== Araf (Serine/threonine-protein kinase A-Raf), Rattus norvegicus [P14056] ==

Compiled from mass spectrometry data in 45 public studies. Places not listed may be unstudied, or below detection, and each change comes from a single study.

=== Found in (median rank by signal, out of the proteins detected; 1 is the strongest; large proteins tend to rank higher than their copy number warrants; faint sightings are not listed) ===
- muscle  #420 of 1400 (1 study)
- PC12 cells  #720 of 1900 (1 study)
- medial prefrontal cortex  #1300 of 4500 (1 study)
- prostate  #1300 of 3900 (1 study)
- NR8383 macrophages  #840 of 1300 (1 study)
- spinal cord  #1700 of 5500 (4 studies, 280 to 4100)
- neurointermediate lobe of pituitary  #2100 of 7400 (2 studies, 1900 to 2400)
- heart left ventricle  #1500 of 3400 (1 study)
- NR8383 cells  #1600 of 3700 (2 studies, 870 to 2300)
- nucleus accumbens  #2000 of 5900 (2 studies, 1600 to 2500)
- cerebral cortex  #1700 of 3900 (1 study)
- kidney tubules  #2200 of 5900 (1 study)
- urine  #1300 of 1900 (1 study)
- cerebellar white matter  #2200 of 4900 (1 study)
- cerebellum molecular layer  #2300 of 5100 (1 study)
- kidney  #2800 of 7300 (3 studies, 1900 to 3600)
- brain  #1800 of 3100 (4 studies, 1700 to 3100)
- testis  #1800 of 2900 (1 study)
- liver  #2100 of 3900 (6 studies, 1100 to 2600)
- heart  #2600 of 5500 (4 studies, 1600 to 2700)
- INS-1E cells  #3600 of 10000 (1 study)
- hippocampus  #2800 of 5600 (5 studies, 1500 to 4100)
- heart primordium  #3100 of 7200 (1 study)
- frontal cortex  #2600 of 4800 (1 study)
- medial amygdala  #2500 of 4500 (1 study)
- primitive heart tube  #3300 of 7100 (1 study)
- glomerulus  #3100 of 6200 (1 study)
- Sertoli cells  #2600 of 4400 (1 study)
- cultured neuronal cells  #3500 of 6300 (1 study)
- cardiomyocytes  #3300 of 5500 (1 study)
- submandibular gland  #3200 of 4700 (1 study)
- right ventricle  #3500 of 5300 (1 study)
- left atrium  #3600 of 5600 (1 study)
- right atrium  #3900 of 5700 (1 study)
- bone marrow mesenchymal stromal cells  #4400 of 7300 (1 study)

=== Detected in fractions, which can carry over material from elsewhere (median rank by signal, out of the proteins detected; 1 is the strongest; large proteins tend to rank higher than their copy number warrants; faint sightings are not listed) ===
- INS-1E cells, cytoplasm  #1700 of 6800 (1 study)

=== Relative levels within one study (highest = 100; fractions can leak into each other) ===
- fractions of INS-1E cells: cytoplasm 100, whole 30, nucleus 4, membranes 4

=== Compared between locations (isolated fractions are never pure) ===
- cytoplasm vs total lysate — Rattus norvegicus INS-1E cells — 2.4× higher (n=3)
- membrane fraction vs total lysate — Rattus norvegicus INS-1E cells — 9.1× lower (n=3)
- nucleus vs total lysate — Rattus norvegicus INS-1E cells — 7.1× lower (n=3)
- tubules vs glomeruli, after ex vivo perifusion — Rattus norvegicus — 2.4× higher (n=3)
- skeletal muscle vs liver, both fresh frozen — Rattus norvegicus — 17× higher (n=4)

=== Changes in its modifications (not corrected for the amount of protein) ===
- S186 phosphorylation (P14056): cyclosporine A (3 days) vs saline vehicle — kidney of Wistar rats — 2.8× higher (n=4)
- S186 phosphorylation (P14056): cyclosporine A (3 weeks) vs saline vehicle — kidney of Wistar rats — 2.1× higher (n=4)
- S255 phosphorylation (P14056): DNP vs untreated — differentiated rat L6 myotubes — 3.1× lower (n=4)
- S255 phosphorylation (P14056): aripiprazole vs untreated — differentiated rat L6 myotubes — 2.3× lower (n=4)
- S255 phosphorylation (P14056): hyperosmotic stress vs untreated — differentiated rat L6 myotubes — 2.6× lower (n=3)